# Cxcl10 C-X-C motif chemokine 10 in Mus musculus

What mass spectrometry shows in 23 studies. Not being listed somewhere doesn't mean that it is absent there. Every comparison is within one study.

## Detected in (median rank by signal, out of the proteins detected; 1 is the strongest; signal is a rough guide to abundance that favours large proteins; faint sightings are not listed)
* cecal submucosal edema | #890 of 2100 (1 study)
* bone marrow-derived macrophages | #2500 of 6400 (2 studies, 1800 to 3300)
* CD8+ T cells | #3900 of 7700 (1 study)

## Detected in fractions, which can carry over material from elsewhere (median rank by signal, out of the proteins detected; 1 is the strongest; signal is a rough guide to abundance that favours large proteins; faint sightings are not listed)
* MC38 cells, culture medium | #260 of 1800 (1 study)
* pancreatic cancer cells, culture medium | #360 of 2800 (1 study)
* cancer-associated fibroblasts, culture medium | #770 of 3400 (1 study)
* primary hepatocytes, culture medium | #760 of 2900 (1 study)

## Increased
* LPS (3 h) vs saline — top7-abundant-protein-depleted plasma of C57BL/6J mice — 8.7x (n=3)
* LPS (4 h) vs saline — top7-abundant-protein-depleted plasma of C57BL/6J mice — 13x (n=3)
* 5 days after Trypanosoma brucei brucei infection vs before infection, in haptoglobin-knockout mice — blood plasma of haptoglobin-knockout mice — quantified only in Hp-/-, infected (n=4)
* LPS vs untreated — bone marrow-derived macrophages of C57BL/6 mice differentiated in culture with CSF1 — quantified only in LPS (n=3)
* LPS (10 ng/ml, 24 h) vs untreated — bone marrow-derived macrophages differentiated in vitro with M-CSF from C57BL/6J mice — 13x (n=4)
* LPS (48 h) vs unchallenged, wild type mice — bronchoalveolar lavage fluid of mice — 4.1x
* LPS (48 h) vs unchallenged, mannose receptor knockout mice — bronchoalveolar lavage fluid of mice — 6.8x
* LPS (24 h) vs untreated, in wild type cells — immortalized adult-derived mouse microglial (IMG) cells — quantified only in WT LPS (n=3)
* LPS (24 h) vs untreated, in Kdm5b knockout cells — immortalized adult-derived mouse microglial (IMG) cells — quantified only in KO LPS (n=3)
* LPS (200 ng/ml, 8 h) vs untreated — immortalized bone marrow-derived macrophages (iBMDMs) from mouse — quantified only in LPS (n=4)
* Pam3CSK4 priming then transfected Kdo2-lipid A vs untreated — immortalized bone-marrow-derived macrophages from mice — quantified only in Primed + Kdo2 (n=3)
* LPS (6 h) vs untreated — immortalized mouse macrophages (wild type) — quantified only in WT LPS 6 h (n=3)
* LPS (24 h) vs untreated — immortalized mouse macrophages (wild type) — quantified only in WT LPS 24 h (n=3)
* LPS (6 h) vs untreated, in MARCKS knockout cells — immortalized mouse macrophages with CRISPR MARCKS knockout — quantified only in KO LPS 6 h (n=3)
* LPS (24 h) vs untreated, in MARCKS knockout cells — immortalized mouse macrophages with CRISPR MARCKS knockout — quantified only in KO LPS 24 h (n=3)
* LPS (100 ng/ml, 24 h) vs untrained — macrophages differentiated in culture from mouse Hoxb8 progenitors with M-CSF — quantified only in LPS (n=4)
* poly(I:C) (10 µg/ml, 24 h) vs untrained — macrophages differentiated in culture from mouse Hoxb8 progenitors with M-CSF — quantified only in poly(I:C) (n=4)
* EVs from cytokine-treated cells vs EVs from untreated cells — small extracellular vesicles secreted by mouse MIN6 beta cells — quantified only in cytokine EVs (n=3)
* bafilomycin A1 vs mock — MutuDC dendritic cell line from mouse — quantified only in BafA1 (n=3)
* DMXAA (4 h) vs DMSO — serum-free conditioned medium of mouse RAW264.7 macrophage cells — 86x (n=3)
* IFN-γ activation vs resting — phagosomes isolated from RAW264.7 mouse macrophages — 77x (n=3)

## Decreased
* trametinib plus nintedanib (3 days) vs untreated — secreted proteins in concentrated culture supernatant of mouse 9091 pancreatic cancer cells — quantified only in 9091 control (n=3)
* trametinib plus nintedanib (7 days) vs untreated — secreted proteins in concentrated culture supernatant of mouse 9091 pancreatic cancer cells — quantified only in 9091 control (n=3)
* Kdm5b knockout pool vs wild type, both with LPS for 24 h — immortalized adult-derived mouse microglial (IMG) cells — 1.8x (n=3)
* norbergenin (50 µM, 1 h) pretreatment before LPS vs LPS alone — immortalized bone marrow-derived macrophages (iBMDMs) from mouse — quantified only in LPS (n=4)
* Ndufs4 knockout vs non-targeting control — allograft tumors of mouse melanoma cells grown in C57BL/6 mice — 2.6x (n=4)
* BB94 vs DMSO — conditioned medium of cultured pancreatic cancer cells derived from KPCP mouse tumors — 1.8x (n=3)